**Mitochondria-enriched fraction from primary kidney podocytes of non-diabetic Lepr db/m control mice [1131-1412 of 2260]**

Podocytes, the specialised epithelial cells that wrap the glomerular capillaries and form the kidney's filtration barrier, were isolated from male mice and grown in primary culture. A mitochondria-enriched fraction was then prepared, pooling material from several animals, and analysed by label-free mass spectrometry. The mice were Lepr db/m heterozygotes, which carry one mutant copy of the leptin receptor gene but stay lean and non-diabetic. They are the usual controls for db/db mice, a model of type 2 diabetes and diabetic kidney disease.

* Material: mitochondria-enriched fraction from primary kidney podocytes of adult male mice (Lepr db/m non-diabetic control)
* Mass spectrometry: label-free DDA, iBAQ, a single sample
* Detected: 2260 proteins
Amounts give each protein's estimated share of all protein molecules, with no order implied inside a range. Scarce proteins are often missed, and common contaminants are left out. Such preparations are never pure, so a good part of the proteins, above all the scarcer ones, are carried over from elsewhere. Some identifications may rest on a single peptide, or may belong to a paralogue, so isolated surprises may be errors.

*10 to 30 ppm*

| gene | protein |
| --- | --- |
| 53860 | septin 9 |
| Acot8 | Acyl-coenzyme A thioesterase 8 |
| Acsm3 | Acyl-coenzyme A synthetase ACSM3, mitochondrial |
| Add3 | Gamma-adducin |
| Adh1 | Alcohol dehydrogenase 1 |
| Agpat3 | 1-acyl-sn-glycerol-3-phosphate acyltransferase gamma |
| Ak1 | Adenylate kinase isoenzyme 1 |
| Akr1e1 | aldo-keto reductase family 1, member E1 |
| Alyref | THO complex subunit 4 |
| Anxa4 | Annexin A4 |
| Ap2a2 | AP-2 complex subunit alpha-2 |
| Ap2s1 | AP-2 complex subunit sigma |
| Arhgap1 | Rho GTPase-activating protein 1 |
| Arl8b | ADP-ribosylation factor-like protein 8B |
| Aurkaip1 | Small ribosomal subunit protein mS38 |
| Caprin1 | Caprin-1 |
| Casr | Extracellular calcium-sensing receptor |
| Cavin1 | Caveolae-associated protein 1 |
| Cct5 | T-complex protein 1 subunit epsilon |
| Cct8 | T-complex protein 1 subunit theta |
| Cdipt | CDP-diacylglycerol--inositol 3-phosphatidyltransferase |
| Cds2 | Phosphatidate cytidylyltransferase 2 |
| Cfl2 | Cofilin-2 |
| Chmp6 | Charged multivesicular body protein 6 |
| Cisd2 | CDGSH iron-sulfur domain-containing protein 2 |
| Ckap4 | Cytoskeleton-associated protein 4 |
| Cnpy2 | Protein canopy homolog 2 |
| Col4a3 | Collagen alpha-3(IV) chain |
| Coq10a | coenzyme Q10 homolog A (yeast) |
| Coq8a | Atypical kinase COQ8A, mitochondrial |
| Cox11 | Cytochrome c oxidase assembly protein COX11, mitochondrial |
| Cr1l | Complement component receptor 1-like protein |
| Crot | Peroxisomal carnitine O-octanoyltransferase |
| Ctnnd1 | Catenin delta-1 |
| Ctsa | Lysosomal protective protein |
| Ctsc | Dipeptidyl peptidase 1 |
| Ctsz | Cathepsin Z |
| Dcakd | Dephospho-CoA kinase domain-containing protein |
| Ddx3x | ATP-dependent RNA helicase DDX3X |
| Ddx5 | Probable ATP-dependent RNA helicase DDX5 |
| Decr2 | Peroxisomal 2,4-dienoyl-CoA reductase [(3E)-enoyl-CoA-producing] |
| Derl2 | Derlin-2 |
| Dglucy | D-glutamate cyclase, mitochondrial |
| Dlg1 | Disks large homolog 1 |
| Dnajc19 | Mitochondrial import inner membrane translocase subunit TIM14 |
| Dnajc30 | DnaJ homolog subfamily C member 30, mitochondrial |
| Dnm2 | Dynamin-2 |
| Dusp3 | Dual specificity protein phosphatase 3 |
| Dync1h1 | Cytoplasmic dynein 1 heavy chain 1 |
| Dync1i2 | Cytoplasmic dynein 1 intermediate chain 2 |
| Eef1d | Elongation factor 1-delta |
| Eif4a2 | Eukaryotic initiation factor 4A-II |
| Eif4h | Eukaryotic translation initiation factor 4H |
| Emc1 | ER membrane protein complex subunit 1 |
| Emc2 | ER membrane protein complex subunit 2 |
| Epb41l1 | Band 4.1-like protein 1 |
| Eva1a | Protein eva-1 homolog A |
| F11r | Junctional adhesion molecule A |
| Farp1 | FERM, ARHGEF and pleckstrin domain-containing protein 1 |
| Fars2 | Phenylalanine--tRNA ligase, mitochondrial |
| Fmo1 | Flavin-containing monooxygenase 1 |
| Fus | RNA-binding protein FUS |
| Fut10 | GDP-fucose protein O-fucosyltransferase 3 |
| Gadd45gip1 | Large ribosomal subunit protein mL64 |
| Gng12 | Guanine nucleotide-binding protein G(I)/G(S)/G(O) subunit gamma-12 |
| Gpc5 | Glypican-5 |
| Gpd1l | Glycerol-3-phosphate dehydrogenase 1-like protein |
| Grsf1 | G-rich sequence factor 1 |
| H2-T23 | H-2 class I histocompatibility antigen, D-37 alpha chain |
| Hax1 | HCLS1-associated protein X-1 |
| Hdhd3 | Haloacid dehalogenase-like hydrolase domain-containing protein 3 |
| Hmox2 | Heme oxygenase 2 |
| Hnrnpa1 | Heterogeneous nuclear ribonucleoprotein A1 |
| Hnrnpd | Heterogeneous nuclear ribonucleoprotein D0 |
| Hnrnpl | Heterogeneous nuclear ribonucleoprotein L |
| Hnrnpu | Heterogeneous nuclear ribonucleoprotein U |
| Irgm1 | Immunity-related GTPase family M protein 1 |
| Isca1 | Iron-sulfur cluster assembly 1 homolog, mitochondrial |
| Isca2 | Iron-sulfur cluster assembly 2 homolog, mitochondrial |
| Itgav | Integrin alpha-V |
| Itgb3 | Integrin beta-3 |
| Krt7 | Keratin, type II cytoskeletal 7 |
| Lamb1 | Laminin subunit beta-1 |
| Letmd1 | LETM1 domain-containing protein 1 |
| Lims1 | LIM and senescent cell antigen-like-containing domain protein 1 |
| M6pr | Cation-dependent mannose-6-phosphate receptor |
| Mesd | LRP chaperone MESD |
| Mff | Mitochondrial fission factor |
| Mfn2 | Mitofusin-2 |
| Mrpl11 | Large ribosomal subunit protein uL11m |
| Mrpl14 | Large ribosomal subunit protein uL14m |
| Mrpl19 | Large ribosomal subunit protein bL19m |
| Mrpl20 | Large ribosomal subunit protein bL20m |
| Mrpl24 | Large ribosomal subunit protein uL24m |
| Mrpl28 | Large ribosomal subunit protein bL28m |
| Mrpl4 | Large ribosomal subunit protein uL4m |
| Mrpl42 | Large ribosomal subunit protein mL42 |
| Mrpl43 | Large ribosomal subunit protein mL43 |
| Mrpl45 | Large ribosomal subunit protein mL45 |
| Mrpl47 | Large ribosomal subunit protein uL29m |
| Mrpl48 | Large ribosomal subunit protein mL48 |
| Mrps18b | Small ribosomal subunit protein mS40 |
| Mrps25 | Small ribosomal subunit protein mS25 |
| Msl3 | MSL complex subunit 3 |
| Mtif2 | Translation initiation factor IF-2, mitochondrial |
| Mtpap | Poly(A) RNA polymerase, mitochondrial |
| Nars2 | Asparaginyl-tRNA synthetase |
| Nln | Neurolysin, mitochondrial |
| Nomo1 | BOS complex subunit NOMO1 |
| Nt5e | 5'-nucleotidase |
| Pa2g4 | Proliferation-associated protein 2G4 |
| Pabpc1 | Polyadenylate-binding protein 1 |
| Pafah1b1 | Platelet-activating factor acetylhydrolase IB subunit beta |
| Paics | Bifunctional phosphoribosylaminoimidazole carboxylase/phosphoribosylaminoimidazole succinocarboxamide synthetase |
| Pcbd2 | Pterin-4-alpha-carbinolamine dehydratase 2 |
| Pcmt1 | Protein-L-isoaspartate(D-aspartate) O-methyltransferase |
| Pdp1 | [Pyruvate dehydrogenase [acetyl-transferring]]-phosphatase 1, mitochondrial |
| Pdxk | Pyridoxal kinase |
| Pfn2 | Profilin-2 |
| Plpp1 | Phospholipid phosphatase 1 |
| Plpp3 | Phospholipid phosphatase 3 |
| Psma2 | Proteasome subunit alpha type-2 |
| Psma6 | Proteasome subunit alpha type-6 |
| Psmb1 | Proteasome subunit beta type-1 |
| Psme1 | Proteasome activator complex subunit 1 |
| Ptma | Prothymosin alpha |
| Purb | Transcriptional regulator protein Pur-beta |
| Qrsl1 | Glutamyl-tRNA(Gln) amidotransferase subunit A, mitochondrial |
| Rab3b | Ras-related protein Rab-3B |
| Rab3d | Ras-related protein Rab-3D |
| Rars2 | Probable arginine--tRNA ligase, mitochondrial |
| Rdh1 | retinol dehydrogenase 1 (all trans) |
| Ren1 | Renin-1 |
| Rhbg | Ammonium transporter Rh type B |
| Rpl4 | Large ribosomal subunit protein uL4 |
| Rps10 | Small ribosomal subunit protein eS10 |
| Rps21 | Small ribosomal subunit protein eS21 |
| Rpsa | Small ribosomal subunit protein uS2 |
| Rras | Ras-related protein R-Ras |
| Rrbp1 | Ribosome-binding protein 1 |
| Scarb2 | Lysosome membrane protein 2 |
| Sepsecs | O-phosphoseryl-tRNA(Sec) selenium transferase |
| Serbp1 | SERPINE1 mRNA-binding protein 1 |
| Set | Protein SET |
| Shmt1 | Serine hydroxymethyltransferase, cytosolic |
| Slc25a21 | Mitochondrial 2-oxodicarboxylate carrier |
| Slc25a24 | Mitochondrial adenyl nucleotide antiporter SLC25A24 |
| Slc30a9 | Proton-coupled zinc antiporter SLC30A9, mitochondrial |
| Slc4a1 | Band 3 anion transport protein |
| Slc9a3 | Sodium/hydrogen exchanger 3 |
| Slc9a3r1 | solute carrier family 9 (sodium/hydrogen exchanger), member 3 regulator 1 |
| Smim1 | Small integral membrane protein 1 |
| Smpd4 | Sphingomyelin phosphodiesterase 4 |
| Snap23 | Synaptosomal-associated protein 23 |
| Sntb2 | Beta-2-syntrophin |
| Spcs2 | Signal peptidase complex subunit 2 |
| Srprb | Signal recognition particle receptor subunit beta |
| Stxbp3 | Syntaxin-binding protein 3 |
| Sult1d1 | Sulfotransferase 1 family member D1 |
| Tamm41 | Phosphatidate cytidylyltransferase, mitochondrial |
| Tardbp | TAR DNA-binding protein 43 |
| Tinagl1 | Tubulointerstitial nephritis antigen-like |
| Tmem186 | Transmembrane protein 186 |
| Tmlhe | Trimethyllysine dioxygenase, mitochondrial |
| Tomm22 | Mitochondrial import receptor subunit TOM22 homolog |
| Trabd | TraB domain-containing protein |
| Trmt10c | tRNA methyltransferase 10 homolog C |
| Trmu | Mitochondrial tRNA-specific 2-thiouridylase 1 |
| Tspan9 | Tetraspanin-9 |
| Txndc5 | Thioredoxin domain-containing protein 5 |
| Ube2n | Ubiquitin-conjugating enzyme E2 N |
| Ube2v1 | Ubiquitin-conjugating enzyme E2 variant 1 |
| Uggt1 | UDP-glucose:glycoprotein glucosyltransferase 1 |
| Ugt2b1 | UDP glucuronosyltransferase 2 family, polypeptide B1 |
| Vamp8 | Vesicle-associated membrane protein 8 |
| Yars2 | Tyrosine--tRNA ligase, mitochondrial |

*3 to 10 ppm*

| symbol | protein name |
| --- | --- |
| 2310061I04Rik | RIKEN cDNA 2310061I04 gene |
| 56526 | septin 6 |
| Ahcy | Adenosylhomocysteinase |
| Anxa11 | Annexin A11 |
| Ap1b1 | AP-1 complex subunit beta-1 |
| Ap2a1 | AP-2 complex subunit alpha-1 |
| Atp6v0d1 | V-type proton ATPase subunit d 1 |
| Atp6v1c1 | V-type proton ATPase subunit C 1 |
| Atp6v1c2 | V-type proton ATPase subunit C 2 |
| Bdh2 | Dehydrogenase/reductase SDR family member 6 |
| Bpifa3 | BPI fold-containing family A member 3 |
| Camk2d | Calcium/calmodulin-dependent protein kinase type II subunit delta |
| Capn2 | Calpain-2 catalytic subunit |
| Cbln4 | Cerebellin-4 |
| Cct2 | T-complex protein 1 subunit beta |
| Cct6a | T-complex protein 1 subunit zeta |
| Cept1 | Choline/ethanolaminephosphotransferase 1 |
| Chp1 | Calcineurin B homologous protein 1 |
| Clta | Clathrin light chain A |
| Col4a1 | Collagen alpha-1(IV) chain |
| Col4a2 | Collagen alpha-2(IV) chain |
| Csrp2 | Cysteine and glycine-rich protein 2 |
| Ctnna2 | Catenin alpha-2 |
| Cwh43 | PGAP2-interacting protein |
| Cyp27a1 | Sterol 26-hydroxylase, mitochondrial |
| Dhrs7b | Dehydrogenase/reductase SDR family member 7B |
| Dmtn | Dematin |
| Dnaja2 | DnaJ homolog subfamily A member 2 |
| Dnajc3 | DnaJ homolog subfamily C member 3 |
| Elovl1 | Very long chain fatty acid elongase 1 |
| Endod1 | Endonuclease domain-containing 1 protein |
| Esyt1 | Extended synaptotagmin-1 |
| Fah | Fumarylacetoacetase |
| Fam173a | family with sequence similarity 173, member A |
| Fkbp3 | Peptidyl-prolyl cis-trans isomerase FKBP3 |
| Glrx5 | Glutaredoxin-related protein 5, mitochondrial |
| Gm31160 | predicted gene, 31160 |
| Gm4737 | predicted gene 4737 |
| Gnaq | Guanine nucleotide-binding protein G(q) subunit alpha |
| Gsk3b | Glycogen synthase kinase-3 beta |
| Gstt1 | Glutathione S-transferase theta-1 |
| Guf1 | Translation factor Guf1, mitochondrial |
| H2-Q8 | H-2 class I histocompatibility antigen, Q8 alpha chain |
| Hacd3 | Very-long-chain (3R)-3-hydroxyacyl-CoA dehydratase 3 |
| Hars2 | Histidine--tRNA ligase, mitochondrial |
| Hnrnpf | Heterogeneous nuclear ribonucleoprotein F |
| Hspb1 | Heat shock protein beta-1 |
| Ilvbl | 2-hydroxyacyl-CoA lyase 2 |
| Jagn1 | Protein jagunal homolog 1 |
| Klhdc7a | Kelch domain-containing protein 7A |
| Llgl2 | LLGL scribble cell polarity complex component 2 |
| Lrpap1 | Alpha-2-macroglobulin receptor-associated protein |
| Micu2 | Calcium uptake protein 2, mitochondrial |
| Mme | Neprilysin |
| Mrpl38 | Large ribosomal subunit protein mL38 |
| Mtfr1l | Mitochondrial fission regulator 1-like |
| Mtx3 | metaxin 3 |
| Mvp | Major vault protein |
| Myh14 | Myosin-14 |
| Nmnat3 | Nicotinamide/nicotinic acid mononucleotide adenylyltransferase 3 |
| Nptn | Neuroplastin |
| Nqo1 | NAD(P)H dehydrogenase [quinone] 1 |
| Nsf | Vesicle-fusing ATPase |
| Nt5c3 | 5'-nucleotidase, cytosolic III |
| Oma1 | Metalloendopeptidase OMA1, mitochondrial |
| Pafah2 | Platelet-activating factor acetylhydrolase 2, cytoplasmic |
| Pars2 | Probable proline--tRNA ligase, mitochondrial |
| Pdpr | Pyruvate dehydrogenase phosphatase regulatory subunit, mitochondrial |
| Pfkp | ATP-dependent 6-phosphofructokinase, platelet type |
| Pgd | 6-phosphogluconate dehydrogenase, decarboxylating |
| Phpt1 | 14 kDa phosphohistidine phosphatase |
| Phyh | Phytanoyl-CoA dioxygenase, peroxisomal |
| Pnp | Purine nucleoside phosphorylase |
| Por | NADPH--cytochrome P450 reductase |
| Ppp2ca | Serine/threonine-protein phosphatase 2A catalytic subunit alpha isoform |
| Prelid2 | PRELI domain-containing protein 2 |
| Prr15l | Proline-rich protein 15-like protein |
| Psma7 | Proteasome subunit alpha type-7 |
| Psma8 | Proteasome subunit alpha type-8 |
| Ptms | Parathymosin |
| Ptpmt1 | Phosphatidylglycerophosphatase and protein-tyrosine phosphatase 1 |
| Rack1 | Small ribosomal subunit protein RACK1 |
| Rcn2 | Reticulocalbin-2 |
| Rdh16 | Retinol dehydrogenase 16 |
| Rtcb | RNA-splicing ligase RtcB homolog |
| Sfpq | Splicing factor, proline- and glutamine-rich |
| Slc25a32 | Solute carrier family 25 member 32 |
| Slc25a40 | Mitochondrial glutathione transporter SLC25A40 |
| Smim12 | Small integral membrane protein 12 |
| Snd1 | Staphylococcal nuclease domain-containing protein 1 |
| Sntb1 | Beta-1-syntrophin |
| Sorbs3 | Vinexin |
| Spryd4 | SPRY domain-containing protein 4 |
| Sptbn2 | spectrin beta, non-erythrocytic 2 |
| St13 | Hsc70-interacting protein |
| Stt3a | Dolichyl-diphosphooligosaccharide--protein glycosyltransferase subunit STT3A |
| Tefm | Transcription elongation factor, mitochondrial |
| Tex264 | Testis-expressed protein 264 homolog |
| Tmem126b | Complex I assembly factor TMEM126B, mitochondrial |
| Tpd52 | Tumor protein D52 |
| Tpd52l2 | Tumor protein D54 |
| Tpm4 | Tropomyosin alpha-4 chain |
| Treh | Trehalase |
| Uba1 | Ubiquitin-like modifier-activating enzyme 1 |
| Xpnpep3 | Xaa-Pro aminopeptidase 3 |
| Yme1l1 | ATP-dependent zinc metalloprotease YME1L1 |